Cricetulus griseus I79_015854 Tubulin--tyrosine ligase-like protein 12

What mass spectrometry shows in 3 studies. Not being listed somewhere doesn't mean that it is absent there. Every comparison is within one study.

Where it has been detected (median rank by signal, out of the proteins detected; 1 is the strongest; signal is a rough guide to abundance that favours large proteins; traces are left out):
V79 cells: #240 of 2200 (1 study)
CHO cells: #710 of 1100 (1 study)

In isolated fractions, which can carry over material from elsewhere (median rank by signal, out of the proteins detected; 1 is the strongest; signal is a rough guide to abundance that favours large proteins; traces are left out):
CHO cells, subcellular fractions pooled: #670 of 4600 (1 study)